# Xenopus tropicalis krt78.2 keratin, type II cytoskeletal [A0A8J0QRD3]

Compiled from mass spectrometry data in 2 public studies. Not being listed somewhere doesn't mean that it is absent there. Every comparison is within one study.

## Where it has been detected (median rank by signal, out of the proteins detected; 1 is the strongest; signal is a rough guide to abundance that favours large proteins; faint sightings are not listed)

- toe tip: rank 6 of 2300 (1 study)
- back skin: rank 16 of 2100 (1 study)
- toe tip with claw: rank 21 of 2100 (1 study)
- stratum corneum: rank 9 of 290 (1 study)